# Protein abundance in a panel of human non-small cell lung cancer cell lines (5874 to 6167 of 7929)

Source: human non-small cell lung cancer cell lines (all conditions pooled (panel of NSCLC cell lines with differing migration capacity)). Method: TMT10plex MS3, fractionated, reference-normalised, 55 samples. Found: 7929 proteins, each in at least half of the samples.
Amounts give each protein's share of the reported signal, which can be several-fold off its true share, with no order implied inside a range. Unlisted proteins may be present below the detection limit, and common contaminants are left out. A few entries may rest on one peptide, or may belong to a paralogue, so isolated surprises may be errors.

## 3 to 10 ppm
• ABCB6 – ATP-binding cassette sub-family B member 6
• ABCC3 – ATP-binding cassette sub-family C member 3
• ABCG2 – Broad substrate specificity ATP-binding cassette transporter ABCG2
• ACBD5 – Acyl-CoA-binding domain-containing protein 5
• ACBD7 – Acyl-CoA-binding domain-containing protein 7
• ADAT3 – Probable inactive tRNA-specific adenosine deaminase-like protein 3
• AGTPBP1 – Cytosolic carboxypeptidase 1
• AKAP11 – A-kinase anchor protein 11
• AMBRA1 – Activating molecule in BECN1-regulated autophagy protein 1
• AMMECR1 – Nuclear protein AMMECR1
• ANKRD10 – Ankyrin repeat domain-containing protein 10
• AP4B1 – AP-4 complex subunit beta-1
• ARHGAP23 – Rho GTPase-activating protein 23
• ARK2N – Protein ARK2N
• ARMC9 – LisH domain-containing protein ARMC9
• ARR3 – Arrestin-C
• ASB6 – Ankyrin repeat and SOCS box protein 6
• ATE1 – Arginyl-tRNA--protein transferase 1
• ATP13A3 – Polyamine-transporting ATPase 13A3
• ATP6AP1 – V-type proton ATPase subunit S1
• ATPAF2 – ATP synthase mitochondrial F1 complex assembly factor 2
• ATRIP – ATR-interacting protein
• AURKA – Aurora kinase A
• BAZ2B – Bromodomain adjacent to zinc finger domain protein 2B
• BBC3 – Bcl-2-binding component 3, isoforms 1/2
• BBS4 – BBSome complex member BBS4
• BCL2L12 – Bcl-2-like protein 12
• BICD1 – Protein bicaudal D homolog 1
• BLOC1S4 – Biogenesis of lysosome-related organelles complex 1 subunit 4
• C19orf12 – Protein C19orf12
• CAB39L – Calcium-binding protein 39-like
• CADM1 – Cell adhesion molecule 1
• CAPN5 – Calpain-5
• CBX2 – Chromobox protein homolog 2
• CCDC137 – Coiled-coil domain-containing protein 137
• CCP110 – Centriolar coiled-coil protein of 110 kDa
• CD320 – CD320 antigen
• CDC42EP3 – Cdc42 effector protein 3
• CDH26 – Cadherin-like protein 26
• CDKAL1 – Threonylcarbamoyladenosine tRNA methylthiotransferase
• CDR2 – Cerebellar degeneration-related protein 2
• CENPL – Centromere protein L
• CENPS – Centromere protein S
• CEP76 – Centrosomal protein of 76 kDa
• CEP97 – Centrosomal protein of 97 kDa
• CFAP97 – Cilia- and flagella-associated protein 97
• CHMP4C – Charged multivesicular body protein 4c
• CHUK – Inhibitor of nuclear factor kappa-B kinase subunit alpha
• CKAP2 – Cytoskeleton-associated protein 2
• CLASRP – CLK4-associating serine/arginine rich protein
• CLCN5 – H(+)/Cl(-) exchange transporter 5
• CLIC2 – Chloride intracellular channel protein 2
• CLPTM1 – Putative lipid scramblase CLPTM1
• CMPK2 – UMP-CMP kinase 2, mitochondrial
• COA5 – Cytochrome c oxidase assembly factor 5
• COCH – Cochlin
• COPRS – Coordinator of PRMT5 and differentiation stimulator
• CRELD1 – Protein disulfide isomerase CRELD1
• CRTC3 – CREB-regulated transcription coactivator 3
• CSNK1D – Casein kinase I isoform delta
• CYFIP2 – Cytoplasmic FMR1-interacting protein 2
• DCAF5 – DDB1- and CUL4-associated factor 5
• DDX60L – Probable ATP-dependent RNA helicase DDX60-like
• DENND5B – DENN domain-containing protein 5B
• DENND6A – Protein DENND6A
• DGKB – Diacylglycerol kinase beta
• DGKZ – Diacylglycerol kinase zeta
• DHX34 – Probable ATP-dependent RNA helicase DHX34
• DMD – Dystrophin
• DNAJC12 – DnaJ homolog subfamily C member 12
• DPH6 – Diphthine--ammonia ligase
• DYNC2H1 – Cytoplasmic dynein 2 heavy chain 1
• EHD3 – EH domain-containing protein 3
• EIF2AK1 – Eukaryotic translation initiation factor 2-alpha kinase 1
• ELL2 – RNA polymerase II elongation factor ELL2
• EML1 – Echinoderm microtubule-associated protein-like 1
• ENTPD5 – Nucleoside diphosphate phosphatase ENTPD5
• EPC2 – Enhancer of polycomb homolog 2
• ETFRF1 – Electron transfer flavoprotein regulatory factor 1
• EXO1 – Exonuclease 1
• FAAP100 – Fanconi anemia core complex-associated protein 100
• FAM83A – Protein FAM83A
• FAR1 – Fatty acyl-CoA reductase 1
• FBLN1 – Fibulin-1
• FBXL15 – F-box/LRR-repeat protein 15
• FBXO42 – F-box only protein 42
• FEM1B – Protein fem-1 homolog B
• FNDC3A – Fibronectin type-III domain-containing protein 3A
• FOXP1 – Forkhead box protein P1
• FRMD6 – FERM domain-containing protein 6
• FXN – Frataxin, mitochondrial
• FYTTD1 – UAP56-interacting factor
• GALNT1 – Polypeptide N-acetylgalactosaminyltransferase 1
• GALNT5 – Polypeptide N-acetylgalactosaminyltransferase 5
• GFOD2 – Glucose-fructose oxidoreductase domain-containing protein 2
• GLCE – D-glucuronyl C5-epimerase
• GORAB – RAB6-interacting golgin
• GORASP1 – Golgi reassembly-stacking protein 1
• GPX8 – Probable glutathione peroxidase 8
• GRAMD1B – Protein Aster-B
• GTF2H2C – General transcription factor IIH subunit 2-like protein
• HABP4 – Intracellular hyaluronan-binding protein 4
• HEXIM2 – Protein HEXIM2
• HMGA1 – High mobility group protein HMG-I/HMG-Y
• HMGN2 – Non-histone chromosomal protein HMG-17
• HSPB6 – Heat shock protein beta-6
• HYI – Putative hydroxypyruvate isomerase
• IFIT1 – Antiviral innate immune response effector IFIT1
• IFT140 – Intraflagellar transport protein 140 homolog
• IFT46 – Intraflagellar transport protein 46 homolog
• INO80C – INO80 complex subunit C
• INPP4A – Inositol polyphosphate-4-phosphatase type I A
• IQCD – Dynein regulatory complex protein 10
• ITFG1 – T-cell immunomodulatory protein
• ITGB1BP1 – Integrin beta-1-binding protein 1
• ITM2B – Integral membrane protein 2B
• ITPKB – Inositol-trisphosphate 3-kinase B
• JADE3 – Protein Jade-3
• KANSL1 – KAT8 regulatory NSL complex subunit 1
• KDM4A – Lysine-specific demethylase 4A
• KDM4B – Lysine-specific demethylase 4B
• KDSR – 3-ketodihydrosphingosine reductase
• KIAA0930 – Uncharacterized protein KIAA0930
• KLHL22 – Kelch-like protein 22
• KLHL42 – Kelch-like protein 42
• KLHL5 – Kelch-like protein 5
• KPTN – KICSTOR complex protein kaptin
• L3MBTL2 – Lethal(3)malignant brain tumor-like protein 2
• LAMA4 – Laminin subunit alpha-4
• LCLAT1 – Lysocardiolipin acyltransferase 1
• LDB1 – LIM domain-binding protein 1
• LEMD3 – Inner nuclear membrane protein Man1
• LIG4 – DNA ligase 4
• LIMK2 – LIM domain kinase 2
• LIX1L – LIX1-like protein
• LMBRD2 – G-protein coupled receptor-associated protein LMBRD2
• LRRC1 – Leucine-rich repeat-containing protein 1
• LTBR – Tumor necrosis factor receptor superfamily member 3
• LYPD3 – Ly6/PLAUR domain-containing protein 3
• LZTS2 – Leucine zipper putative tumor suppressor 2
• MAB21L4 – Protein mab-21-like 4
• MAGEB2 – Melanoma-associated antigen B2
• MAPK7 – Mitogen-activated protein kinase 7
• MAVS – Mitochondrial antiviral-signaling protein
• MBD3 – Methyl-CpG-binding domain protein 3
• MBIP – MAP3K12-binding inhibitory protein 1
• MCC – Colorectal mutant cancer protein
• MED26 – Mediator of RNA polymerase II transcription subunit 26
• MED27 – Mediator of RNA polymerase II transcription subunit 27
• MED28 – Mediator of RNA polymerase II transcription subunit 28
• MEN1 – Menin
• MIB2 – E3 ubiquitin-protein ligase MIB2
• MKNK1 – MAP kinase-interacting serine/threonine-protein kinase 1
• MLLT6 – Protein AF-17
• MMP15 – Matrix metalloproteinase-15
• MNAT1 – CDK-activating kinase assembly factor MAT1
• MON1B – Vacuolar fusion protein MON1 homolog B
• MRPS18C – Small ribosomal subunit protein bS18m
• MSRA – Mitochondrial peptide methionine sulfoxide reductase
• MTARC2 – Mitochondrial amidoxime reducing component 2
• MTMR9 – Myotubularin-related protein 9
• NAB1 – NGFI-A-binding protein 1
• NCAM1 – Neural cell adhesion molecule 1
• NECTIN1 – Nectin-1
• NFAT5 – Nuclear factor of activated T-cells 5
• NFIB – Nuclear factor 1 B-type
• NFIX – Nuclear factor 1 X-type
• NMNAT1 – Nicotinamide/nicotinic acid mononucleotide adenylyltransferase 1
• NR2F2 – COUP transcription factor 2
• NRP2 – Neuropilin-2
• NTHL1 – Endonuclease III-like protein 1
• NUDT12 – NAD-capped RNA hydrolase NUDT12
• NUDT14 – Uridine diphosphate glucose pyrophosphatase NUDT14
• NUDT18 – 8-oxo-dGDP phosphatase NUDT18
• NUDT6 – Nucleoside diphosphate-linked moiety X motif 6
• OBI1 – ORC ubiquitin ligase 1
• OPHN1 – Oligophrenin-1
• PALMD – Palmdelphin
• PAM – Peptidyl-glycine alpha-amidating monooxygenase
• PDE8A – High affinity cAMP-specific and IBMX-insensitive 3',5'-cyclic phosphodiesterase 8A
• PHC1 – Polyhomeotic-like protein 1
• PIAS2 – E3 SUMO-protein ligase PIAS2
• PLAT – Tissue-type plasminogen activator
• PLSCR1 – Phospholipid scramblase 1
• PNPLA6 – Patatin-like phospholipase domain-containing protein 6
• POC5 – Centrosomal protein POC5
• POLE – DNA polymerase epsilon catalytic subunit A
• POLR3G – DNA-directed RNA polymerase III subunit RPC7
• POT1 – Protection of telomeres protein 1
• PPCDC – Phosphopantothenoylcysteine decarboxylase
• PPP1R3D – Protein phosphatase 1 regulatory subunit 3D
• PPP2R3A – Serine/threonine-protein phosphatase 2A regulatory subunit B'' subunit alpha
• PPP3CB – Serine/threonine-protein phosphatase 2B catalytic subunit beta isoform
• PPT2 – Lysosomal thioesterase PPT2
• PRKACB – cAMP-dependent protein kinase catalytic subunit beta
• PTAR1 – Protein prenyltransferase alpha subunit repeat-containing protein 1
• PTPN13 – Tyrosine-protein phosphatase non-receptor type 13
• PTPN14 – Tyrosine-protein phosphatase non-receptor type 14
• PTPRA – Receptor-type tyrosine-protein phosphatase alpha
• PXDC1 – PX domain-containing protein 1
• RABAC1 – Prenylated Rab acceptor protein 1
• RAC2 – Ras-related C3 botulinum toxin substrate 2
• RALGAPA2 – Ral GTPase-activating protein subunit alpha-2
• RAPGEF2 – Rap guanine nucleotide exchange factor 2
• RBMS3 – RNA-binding motif, single-stranded-interacting protein 3
• RBP1 – Retinol-binding protein 1
• RCCD1 – RCC1 domain-containing protein 1
• REPIN1 – DNA-binding protein REPIN1
• RIOK2 – Serine/threonine-protein kinase RIO2
• RIT1 – GTP-binding protein Rit1
• RLIG1 – RNA ligase 1
• RNASE4 – Ribonuclease 4
• RPP14 – Ribonuclease P protein subunit p14
• RPS4Y1 – Small ribosomal subunit protein eS4, Y isoform 1
• RUNDC1 – RUN domain-containing protein 1
• RUSC1 – AP-4 complex accessory subunit RUSC1
• SARM1 – NAD(+) hydrolase SARM1
• SCYL3 – Protein-associating with the carboxyl-terminal domain of ezrin
• SEC14L1 – SEC14-like protein 1
• SEMA3B – Semaphorin-3B
• SENP6 – Sentrin-specific protease 6
• SH3BP2 – SH3 domain-binding protein 2
• SIRT3 – NAD-dependent protein deacetylase sirtuin-3, mitochondrial
• SIX4 – Homeobox protein SIX4
• SLC25A4 – ADP/ATP translocase 1
• SLC44A2 – Choline transporter-like protein 2
• SMAD5 – Mothers against decapentaplegic homolog 5
• SMARCD3 – SWI/SNF-related matrix-associated actin-dependent regulator of chromatin subfamily D member 3
• SMYD2 – N-lysine methyltransferase SMYD2
• SMYD3 – Histone-lysine N-methyltransferase SMYD3
• SORL1 – Sortilin-related receptor
• SPTBN4 – Spectrin beta chain, non-erythrocytic 4
• SS18L2 – SS18-like protein 2
• SSH2 – Protein phosphatase Slingshot homolog 2
• STK38L – Serine/threonine-protein kinase 38-like
• STT3B – Dolichyl-diphosphooligosaccharide--protein glycosyltransferase subunit STT3B
• STX4 – Syntaxin-4
• STXBP5 – Syntaxin-binding protein 5
• SURF1 – Surfeit locus protein 1
• SURF2 – Surfeit locus protein 2
• SUSD2 – Sushi domain-containing protein 2
• TAF2 – Transcription initiation factor TFIID subunit 2
• TAP1 – Antigen peptide transporter 1
• TAP2 – Antigen peptide transporter 2
• TBCK – TBC domain-containing protein kinase-like protein
• TBPL1 – TATA box-binding protein-like 1
• TC2N – Tandem C2 domains nuclear protein
• TDP1 – Tyrosyl-DNA phosphodiesterase 1
• TECPR1 – Tectonin beta-propeller repeat-containing protein 1
• TECPR2 – Tectonin beta-propeller repeat-containing protein 2
• TECR – Very-long-chain enoyl-CoA reductase
• TENM3 – Teneurin-3
• TEPSIN – AP-4 complex accessory subunit Tepsin
• TEX264 – Testis-expressed protein 264
• TFAP4 – Transcription factor AP-4
• THAP12 – 52 kDa repressor of the inhibitor of the protein kinase
• TIFA – TRAF-interacting protein with FHA domain-containing protein A
• TIMM22 – Mitochondrial import inner membrane translocase subunit Tim22
• TINAGL1 – Tubulointerstitial nephritis antigen-like
• TM7SF3 – Transmembrane 7 superfamily member 3
• TM9SF1 – Transmembrane 9 superfamily member 1
• TMEM102 – Transmembrane protein 102
• TMEM181 – Transmembrane protein 181
• TNS1 – Tensin-1
• TPRG1L – Tumor protein p63-regulated gene 1-like protein
• TRERF1 – Transcriptional-regulating factor 1
• TRIM41 – E3 ubiquitin-protein ligase TRIM41
• TSEN54 – tRNA-splicing endonuclease subunit Sen54
• TTC7A – Tetratricopeptide repeat protein 7A
• TYW5 – tRNA wybutosine-synthesizing protein 5
• UBE2Q1 – Ubiquitin-conjugating enzyme E2 Q1
• UBE3B – Ubiquitin-protein ligase E3B
• UBR3 – E3 ubiquitin-protein ligase UBR3
• USP22 – Ubiquitin carboxyl-terminal hydrolase 22
• USP42 – Ubiquitin carboxyl-terminal hydrolase 42
• UVRAG – UV radiation resistance-associated gene protein
• VAMP1 – Vesicle-associated membrane protein 1
• WASF1 – Actin-binding protein WASF1
• WDR47 – WD repeat-containing protein 47
• WFDC2 – WAP four-disulfide core domain protein 2
• WFS1 – Wolframin
• WIPI1 – WD repeat domain phosphoinositide-interacting protein 1
• WRAP53 – Telomerase Cajal body protein 1
• WWC2 – Protein WWC2
• WWP2 – NEDD4-like E3 ubiquitin-protein ligase WWP2
• YAE1 – Protein YAE1 homolog
• YIF1A – Protein YIF1A
• ZFAND3 – AN1-type zinc finger protein 3
• ZFYVE21 – Zinc finger FYVE domain-containing protein 21
• ZNF280D – Zinc finger protein 280D
• ZNF414 – Zinc finger protein 414
• ZNF503 – Zinc finger protein 503
• ZNF519 – Zinc finger protein 519

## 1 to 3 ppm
• CABIN1 – Calcineurin-binding protein cabin-1